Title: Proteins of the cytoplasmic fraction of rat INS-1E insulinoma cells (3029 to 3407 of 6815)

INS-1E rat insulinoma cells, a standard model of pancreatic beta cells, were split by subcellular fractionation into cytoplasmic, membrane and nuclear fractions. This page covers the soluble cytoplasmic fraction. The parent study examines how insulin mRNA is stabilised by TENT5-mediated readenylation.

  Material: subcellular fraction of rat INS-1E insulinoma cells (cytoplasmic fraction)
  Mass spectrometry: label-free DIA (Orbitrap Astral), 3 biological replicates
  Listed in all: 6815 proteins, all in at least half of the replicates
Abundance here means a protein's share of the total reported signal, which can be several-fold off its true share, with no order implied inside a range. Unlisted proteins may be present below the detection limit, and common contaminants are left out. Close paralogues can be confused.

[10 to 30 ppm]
  AABR07028615.1 – FERM domain containing 4A
  AABR07037520.1 – Trophinin
  Abhd4 – (Lyso)-N-acylphosphatidylethanolamine lipase
  Abi2 – Abl-interactor 2
  Abitram – Protein Abitram
  Acap3 – Arf-GAP with coiled-coil, ANK repeat and PH domain-containing protein
  Acsl1 – Long-chain-fatty-acid--CoA ligase 1
  Acta1 – Actin, alpha skeletal muscle
  Actr3b – Actin related protein 3B
  Adat2 – Adenosine deaminase, tRNA-specific 2
  Agtpbp1 – Cytosolic carboxypeptidase 1
  Akt1s1 – AKT1 substrate 1
  Alg2 – Alpha-1,3/1,6-mannosyltransferase ALG2
  Ammecr1l – AMMECR1 like
  Ankmy2 – Ankyrin repeat and MYND domain-containing protein 2
  Anxa2 – Annexin A2
  Anxa8 – Annexin A8
  Ap4m1 – AP-4 complex subunit mu-1
  Apba2 – Amyloid-beta A4 precursor protein-binding family A member 2
  Apba3 – Amyloid-beta A4 precursor protein-binding family A member 3
  Apc – APC regulator of WNT signaling pathway
  Aqr – RNA helicase aquarius
  Arhgap32 – Rho GTPase activating protein 32
  Arhgap33 – Rho GTPase-activating protein 33
  Arhgap44 – Rho GTPase-activating protein 44
  Arhgap6 – Rho GTPase activating protein 6
  Arhgef11 – Rho guanine nucleotide exchange factor 11
  Arhgef40 – Rho guanine nucleotide exchange factor 40
  Ark2n – Arkadia (RNF111) N-terminal like PKA signaling regulator 2N
  Arl14ep – ARL14 effector protein
  Arl5b – ADP-ribosylation factor like GTPase 5B
  Arl8a – ADP-ribosylation factor like GTPase 8A
  Arrb1 – Beta-arrestin-1
  Asb13 – Ankyrin repeat and SOCS box-containing 13
  Asf1a – Anti-silencing function 1A histone chaperone
  Atat1 – Alpha-tubulin N-acetyltransferase 1
  Atg13 – Autophagy-related protein 13
  Atg16l1 – Autophagy-related protein 16-1
  Atp5mc1 – ATP synthase F(0) complex subunit C1, mitochondrial
  Atp6v0d1 – V-type proton ATPase subunit
  Bacc1 – Similar to human chromosome 17 open reading frame 49
  Baiap2l1 – BAR/IMD domain-containing adapter protein 2-like 1
  Bcl10 – B-cell lymphoma/leukemia 10
  Becn1 – Beclin-1
  Bid – BH3-interacting domain death agonist
  Bloc1s1 – Biogenesis of lysosome-related organelles complex 1 subunit 1
  Bloc1s2 – Biogenesis of lysosome-related organelles complex-1 subunit 2
  BMT2 – S-adenosylmethionine sensor upstream of mTORC1
  Borcs5 – BLOC-1-related complex subunit 5
  Brd9 – Bromodomain-containing protein 9
  Brf1 – B-related factor 1
  Btbd1 – BTB (POZ) domain containing 1
  C1h10orf143 – Similar to human chromosome 10 open reading frame 143
  C9h2orf69 – Similar to human chromosome 2 open reading frame 69
  Carmil2 – Capping protein regulator and myosin 1 linker 2
  Casp7 – Caspase 7
  Casp9 – Caspase-9
  Cbl – E3 ubiquitin-protein ligase CBL
  Cblb – E3 ubiquitin-protein ligase CBL
  Ccdc174 – Coiled-coil domain-containing protein 174
  Ccdc93 – Coiled-coil domain-containing protein 93
  Ccnd2 – G1/S-specific cyclin-D2
  Cdc123 – Translation initiation factor eIF2 assembly protein
  Cdk9 – Cyclin-dependent kinase 9
  Cdkn1b – Cyclin-dependent kinase inhibitor 1B
  Cep104 – Centrosomal protein of 104 kDa
  Cep97 – Centrosomal protein of 97 kDa
  Cfap410 – Cilia- and flagella-associated protein 410
  Cggbp1 – CGG triplet repeat binding protein 1
  Chmp7 – Charged multivesicular body protein 7
  Cirbp – Cold-inducible RNA-binding protein
  Cks1b – Cyclin-dependent kinases regulatory subunit
  Cks2 – Cyclin-dependent kinases regulatory subunit
  Clip2 – CAP-GLY domain containing linker protein 2
  Clp1 – Polyribonucleotide 5'-hydroxyl-kinase Clp1
  Cnot11 – CCR4-NOT transcription complex subunit 11
  Cope – Coatomer subunit epsilon
  Cript – Cysteine-rich PDZ-binding protein
  Crlf3 – Cytokine receptor-like factor 3
  Crtc2 – CREB-regulated transcription coactivator 2
  Cxhxorf38 – RGD1565685 protein
  Dab2ip – DAB2 interacting protein
  Dcaf1 – DDB1 and CUL4 associated factor 1
  Dcaf17 – DDB1 and CUL4 associated factor 17
  Dcaf6 – DDB1- and CUL4-associated factor 6
  Dcaf8 – DDB1- and CUL4-associated factor 8
  Dda1 – DET1- and DDB1-associated protein 1
  Dedd – Death effector domain-containing protein
  Dennd3 – DENN domain containing 3
  Dgkq – Diacylglycerol kinase theta
  Dgkz – Diacylglycerol kinase
  Dkc1 – H/ACA ribonucleoprotein complex subunit DKC1
  Dlg3 – Discs large MAGUK scaffold protein 3
  Dnajb5 – DnaJ heat shock protein family (Hsp40) member B5
  Dock6 – Dedicator of cytokinesis 6
  Dph5 – diphthine methyl ester synthase
  Dpp7 – Dipeptidyl peptidase 2
  Dtna – Dystrobrevin
  Dtx3 – E3 ubiquitin-protein ligase
  Dtymk – dTMP kinase
  Dvl2 – Dishevelled segment polarity protein 2
  Dym – Dymeclin
  Dynlt2b – Dynein light chain Tctex-type 2B
  Dzip3 – RING-type E3 ubiquitin transferase
  E2f8 – Transcription factor E2F8
  Efcab7 – EF-hand calcium binding domain 7
  Ehbp1 – EH domain binding protein 1
  Eif5a2 – Eukaryotic translation initiation factor 5A
  Enpp3 – Ectonucleotide pyrophosphatase/phosphodiesterase family member 3
  ENSRNOG00000071147 – Potassium channel tetramerization domain containing 21
  Eps8 – Epidermal growth factor receptor kinase substrate 8
  Eri1 – 3'-5' exoribonuclease 1
  Ero1b – Endoplasmic reticulum oxidoreductase 1 beta
  Faim – Fas apoptotic inhibitory molecule 1
  Fam120b – Family with sequence similarity 120 member B
  Fam13b – Protein FAM13B
  Fbxo9 – F-box only protein
  Fbxw11 – F-box and WD repeat domain containing 11
  Fbxw17 – F-box and WD-40 domain protein 17
  Fcsk – Fucose kinase
  Ferry3 – FERRY endosomal RAB5 effector complex subunit 3
  Fgd6 – FYVE, RhoGEF and PH domain containing 6
  Fhip2a – FHF complex subunit HOOK interacting protein 2A
  Filip1 – Filamin-A-interacting protein 1
  Fkbpl – FK506-binding protein-like
  Flna – Filamin A
  Fpgt – Fucose-1-phosphate guanylyltransferase
  Frg1 – Protein FRG1
  Frmd8 – FERM domain-containing protein 8
  Gab1 – GRB2-associated binding protein 1
  Gab2 – GRB2-associated binding protein 2
  Gabarapl2 – Gamma-aminobutyric acid receptor-associated protein-like 2
  Gak – Cyclin-G-associated kinase
  Gcfc2 – GC-rich sequence DNA-binding factor 2
  Gipc1 – GIPC PDZ domain containing family, member 1
  Gipc2 – PDZ domain-containing protein GIPC2
  Glrx5 – Glutaredoxin-related protein 5, mitochondrial
  Golga1 – Golgin subfamily A member 1
  Gpn1 – GPN-loop GTPase
  Helb – DNA helicase B
  Hgh1 – Protein HGH1 homolog
  Hmmr – Hyaluronan-mediated motility receptor
  Hnrnpr – Heterogeneous nuclear ribonucleoprotein Q
  Hps1 – HPS1, biogenesis of lysosomal organelles complex 3 subunit 1
  Hps5 – Hermansky-Pudlak syndrome 5 protein homolog
  Ice2 – Interactor of little elongation complex ELL subunit 2
  Ift22 – Intraflagellar transport protein 22 homolog
  Ift56 – Intraflagellar transport protein 56
  Ift80 – Intraflagellar transport protein 80 homolog
  Ilf3 – Interleukin enhancer-binding factor 3
  Inpp5b – Type II inositol 1,4,5-trisphosphate 5-phosphatase
  Irf3 – Interferon regulatory factor 3
  Itpkc – Inositol-trisphosphate 3-kinase C
  Itsn1 – Intersectin-1
  Jak1 – Tyrosine-protein kinase
  Jph4 – AP-1 complex subunit gamma
  Kdm5c – [histone H3]-trimethyl-L-lysine(4) demethylase
  Khk – Ketohexokinase
  Kif27 – Kinesin-like protein KIF27
  Klhdc2 – Kelch domain-containing protein 2
  Klhl11 – Kelch-like protein 11
  Klhl12 – Kelch-like family member 12
  Klhl2 – Kelch-like protein 2
  Knl1 – Kinetochore scaffold 1
  Larp7 – La-related protein 7
  Lig4 – DNA ligase
  Lima1 – LIM domain and actin-binding protein 1
  Limk1 – LIM domain kinase 1
  Lman1 – Lectin, mannose-binding, 1
  Lman2 – Lectin, mannose-binding 2
  Lpin2 – phosphatidate phosphatase
  Lrch3 – Leucine rich repeats and calponin homology domain containing 3
  Lrrc57 – Leucine-rich repeat-containing protein 57
  Lurap1l – Leucine rich adaptor protein 1-like
  Luzp1 – Leucine zipper protein 1
  Maea – E3 ubiquitin-protein transferase MAEA
  Man2c1 – Alpha-mannosidase 2C1
  Map2k5 – Dual specificity mitogen-activated protein kinase kinase 5
  Map6 – Microtubule-associated protein 6
  Mdp1 – Magnesium-dependent phosphatase 1
  Mettl6 – tRNA N(3)-cytidine methyltransferase METTL6
  Mex3d – Mex-3 RNA binding family member D
  Micall1 – MICAL-like protein 1
  Mindy1 – Ubiquitin carboxyl-terminal hydrolase MINDY-1
  Mindy3 – Ubiquitin carboxyl-terminal hydrolase MINDY
  Mms22l – Protein MMS22-like
  Morf4l2 – Mortality factor 4-like protein 2
  Mpnd – MPN domain-containing protein
  Mpp7 – MAGUK p55 subfamily member 7
  Mtbp – MDM2 binding protein
  Mtmr10 – Myotubularin related protein 10
  Myd88 – Myeloid differentiation primary response protein MyD88
  Nabp2 – SOSS complex subunit B1
  Nacc2 – Nucleus accumbens-associated protein 2
  Nadk – NAD kinase
  Nadsyn1 – Glutamine-dependent NAD(+) synthetase
  Narf – Nuclear prelamin A recognition factor
  Nat1 – Arylamine N-acetyltransferase 1
  Nat9 – Alpha/beta-tubulin-N-acetyltransferase 9
  Nav2 – Neuron navigator 2
  Ndor1 – NADPH-dependent diflavin oxidoreductase 1
  Nefh – Neurofilament heavy chain
  Nek1 – non-specific serine/threonine protein kinase
  Nelfe – Negative elongation factor E
  Neurl1 – E3 ubiquitin-protein ligase NEURL1
  Nf1 – Neurofibromin
  Nfya – Nuclear transcription factor Y subunit alpha
  Nkiras2 – NF-kappa-B inhibitor-interacting Ras-like protein 2
  Nmrk1 – Nicotinamide riboside kinase 1
  Nnmt – Nicotinamide N-methyltransferase
  Nop16 – Nucleolar protein 16
  Nsf – Vesicle-fusing ATPase
  Nsmaf – Neutral sphingomyelinase activation associated factor
  Nsmce1 – Non-structural maintenance of chromosomes element 1 homolog
  Ntpcr – Nucleoside-triphosphatase, cancer-related
  Nup58 – Nucleoporin p58/p45
  Ocrl – Inositol polyphosphate 5-phosphatase OCRL
  Ogfod1 – Prolyl 3-hydroxylase OGFOD1
  Ophn1 – Oligophrenin-1
  Orc4 – Origin recognition complex subunit 4
  Pacc1 – Proton-activated chloride channel
  Pafah2 – Platelet-activating factor acetylhydrolase 2, cytoplasmic
  Pals2 – Protein associated with LIN7 2, MAGUK p55 family member
  Pank1 – pantothenate kinase
  Pank3 – Pantothenate kinase 3
  Parn – Poly(A)-specific ribonuclease PARN
  Parp1 – Poly [ADP-ribose] polymerase 1
  Parp10 – Poly [ADP-ribose] polymerase
  Patl1 – Protein PAT1 homolog 1
  Pcsk1 – Neuroendocrine convertase 1
  Pde4c – Phosphodiesterase
  Pdlim5 – PDZ and LIM domain 5
  Pex5 – Peroxisomal targeting signal 1 receptor
  Pfkfb4 – 6-phosphofructo-2-kinase/fructose-2,6-bisphosphatase 4
  Phaf1 – Phagosome assembly factor 1
  Phkg1 – Phosphorylase b kinase gamma catalytic chain, skeletal muscle/heart isoform
  Pik3r2 – Phosphatidylinositol 3-kinase regulatory subunit beta
  Pkp2 – Plakophilin-2
  Plcb4 – 1-phosphatidylinositol 4,5-bisphosphate phosphodiesterase
  Plcl1 – Inactive phospholipase C-like protein 1
  Plec – Plectin
  Plekha6 – Pleckstrin homology domain containing A6
  Pmvk – Phosphomevalonate kinase
  Pold4 – DNA polymerase delta 4, accessory subunit
  Pole2 – DNA polymerase epsilon subunit
  Poll – DNA polymerase lambda
  Polr2h – DNA-directed RNA polymerases I, II, and III subunit RPABC3
  Ppl – Periplakin
  Ppp2r2c – Serine/threonine-protein phosphatase 2A 55 kDa regulatory subunit B gamma isoform
  Ppp4r3b – Protein phosphatase 4, regulatory subunit 3B
  Prkd1 – Serine/threonine-protein kinase D1
  Prkd3 – Serine/threonine-protein kinase
  Prpf39 – Pre-mRNA-processing factor 39
  Prrc2c – Proline-rich coiled-coil 2C
  Psd3 – Pleckstrin and Sec7 domain containing 3
  Psmc3ip – Homologous-pairing protein 2 homolog
  Ptma – Prothymosin alpha
  Ptpdc1 – Protein tyrosine phosphatase domain containing 1
  Purg – Purine-rich element binding protein G
  Qtrt1 – Queuine tRNA-ribosyltransferase catalytic subunit 1
  R3hcc1 – R3H domain and coiled-coil containing 1
  R3hdm1 – R3H domain containing 1
  Rab27a – Ras-related protein Rab-27A
  Rab27b – Ras-related protein Rab-27B
  Rab33b – small monomeric GTPase
  Rab3il1 – RAB3A interacting protein-like 1
  Rab4b – Ras-related protein Rab-4B
  Rab8a – Ras-related protein Rab-8A
  Ralgdsl3 – Ral guanine nucleotide dissociation stimulator like 3
  Ralgps2 – Ral GEF with PH domain and SH3 binding motif 2
  Ramac – RNA guanine-7 methyltransferase activating subunit
  Rapgef4 – Rap guanine nucleotide exchange factor 4
  Rbm22 – Pre-mRNA-splicing factor RBM22
  Rcan3 – RCAN family member 3
  Rel – REL proto-oncogene, NF-kB subunit
  Rfx2 – DNA-binding protein RFX2
  Rfx3 – Transcription factor RFX3
  Rhob – Rho-related GTP-binding protein RhoB
  Rims3 – Regulating synaptic membrane exocytosis 3
  Rnaseh2b – Ribonuclease H2 subunit B
  Rnf112 – RING finger protein 112
  Rnf113a2 – Ring finger protein 113A2
  Rnf220 – E3 ubiquitin-protein ligase RNF220
  Rnf31 – RBR-type E3 ubiquitin transferase
  Rogdi – Protein rogdi homolog
  Rora – RAR-related orphan receptor A
  Rpp40 – Ribonuclease P protein subunit p40
  Rpusd2 – RNA pseudouridine synthase domain containing 2
  Rrp12 – Ribosomal RNA processing 12
  Rtn4 – Reticulon-4
  Rufy1 – RUN and FYVE domain-containing protein 1
  Rxrb – Retinoid X receptor beta
  Sap30bp – SAP30 binding protein
  Sbf1 – SET binding factor 1
  Sec14l2 – SEC14-like protein 2
  Sh3bp5l – SH3 domain-binding protein 5
  Shc2 – SHC-transforming protein 2
  Sirt1 – NAD-dependent protein deacetylase sirtuin-1
  Slain2 – SLAIN motif family, member 2
  Slbp – Histone RNA hairpin-binding protein
  Slc7a6os – Solute carrier family 7, member 6 opposite strand
  Slx9 – SLX9 ribosome biogenesis factor
  Smurf2 – HECT-type E3 ubiquitin transferase
  Snrpa – U1 small nuclear ribonucleoprotein A
  Snrpa1 – Small nuclear ribonucleoprotein polypeptide A'
  Snw1 – SNW domain-containing protein 1
  Snx24 – Sorting nexin-24
  Sowahc – Sosondowah ankyrin repeat domain family member C
  Specc1 – Sperm antigen with calponin homology and coiled-coil domains 1
  Spock2 – SPARC/osteonectin, cwcv and kazal like domains proteoglycan 2
  Srgap2 – SLIT-ROBO Rho GTPase-activating protein 2
  Srp14 – Signal recognition particle 14 kDa protein
  Srp19 – Signal recognition particle 19 kDa protein
  Srp9 – Signal recognition particle 9 kDa protein
  Ssbp2 – Single-stranded DNA binding protein 2
  Ssh2 – protein-serine/threonine phosphatase
  Stam2 – Signal transducing adapter molecule 2
  Stard13 – StAR-related lipid transfer domain containing 13
  Stau1 – Double-stranded RNA-binding protein Staufen homolog 1
  Steep1 – STING ER exit protein
  Stk11 – Serine/threonine-protein kinase STK11
  Stxbp5l – Syntaxin binding protein 5L
  Sult2b1 – Sulfotransferase 2B1
  Svbp – Small vasohibin-binding protein
  Syne1 – Spectrin repeat containing nuclear envelope protein 1
  Tab2 – TGF-beta-activated kinase 1 and MAP3K7-binding protein 2
  Tango6 – Transport and golgi organization 6 homolog
  Tarbp1 – TAR (HIV-1) RNA binding protein 1
  Tbc1d14 – TBC1 domain family member 14
  Tbc1d4 – TBC1 domain family, member 4
  Tbck – TBC1 domain containing kinase
  Tbpl1 – TATA box-binding protein-like 1
  Tesc – Calcineurin B homologous protein 3
  Tmed8 – GOLD domain-containing protein
  Tmem87a – Transmembrane protein 87A
  Tmod1 – Tropomodulin 1
  Tnfaip3 – Tumor necrosis factor alpha-induced protein 3
  Tnfaip8l1 – Tumor necrosis factor alpha-induced protein 8-like protein 1
  Tpk1 – Thiamine pyrophosphokinase
  Tpp1 – Tripeptidyl-peptidase 1
  Traf2 – TNF receptor-associated factor
  Traf3ip2 – Traf3 interacting protein 2
  Traf7 – TNF receptor associated factor 7
  Trim32 – E3 ubiquitin-protein ligase TRIM32
  Trim35 – Tripartite motif-containing 35
  Trim37 – Tripartite motif-containing 37
  Trir – Telomerase RNA component interacting RNase
  Trmt2a – tRNA (uracil-5-)-methyltransferase homolog A
  Trmt5 – tRNA (guanine(37)-N1)-methyltransferase
  Trub1 – Pseudouridylate synthase TRUB1
  Tsen54 – tRNA splicing endonuclease subunit 54
  Ttc33 – Tetratricopeptide repeat domain 33
  Tulp3 – Tubby-like protein
  Tusc1 – Tumor suppressor candidate 1
  Txndc5 – protein disulfide-isomerase
  Ubl7 – Ubiquitin-like 7
  Ubr3 – E3 ubiquitin-protein ligase
  Ubr5 – E3 ubiquitin-protein ligase UBR5
  Uevld – UEV and lactate/malate dehyrogenase domains
  Usp25 – Ubiquitin carboxyl-terminal hydrolase 25
  Usp43 – ubiquitinyl hydrolase 1
  Usp46 – Ubiquitin carboxyl-terminal hydrolase 46
  Vav3 – Vav guanine nucleotide exchange factor 3
  Wac – WW domain-containing adaptor with coiled-coil
  Washc1 – WASH complex subunit 1
  Washc2 – WASH complex subunit 2
  Washc4 – WASH complex subunit 4
  Wdr5 – WD repeat-containing protein 5
  Wdr81 – WD repeat-containing protein 81
  Wrnip1 – ATPase WRNIP1
  Wsb1 – WD repeat and SOCS box-containing protein 1
  Xiap – E3 ubiquitin-protein ligase XIAP
  Xrn1 – 5'-3' exoribonuclease 1
  Ythdf1 – YTH domain-containing family protein
  Zfp619l1 – Zinc finger protein 619 like 1
  Zfp827 – Zinc finger protein 827
  Znf574 – Zinc finger protein 574
  Zranb2 – Zinc finger Ran-binding domain-containing protein 2
  Zyx – Zyxin